Plasmodium falciparum PF3D7_0508800 (Single-stranded DNA-binding protein) [Q8I415]

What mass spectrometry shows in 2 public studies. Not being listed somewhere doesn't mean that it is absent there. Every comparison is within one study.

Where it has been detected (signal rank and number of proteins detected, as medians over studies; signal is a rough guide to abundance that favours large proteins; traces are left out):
  cultured cells (Plasmodium falciparum with Homo sapiens); #550 of 2500 (1 study)
  gametocytes; #1600 of 4300 (1 study)
  cultured cells; #2700 of 4100 (1 study)